DG 22:1_22:6

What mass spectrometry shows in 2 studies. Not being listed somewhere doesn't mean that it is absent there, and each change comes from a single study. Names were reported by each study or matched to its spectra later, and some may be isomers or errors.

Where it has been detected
* heart (Mus musculus)	1 study
* adrenal gland (Mus musculus)	1 study
* feces (Mus musculus)	1 study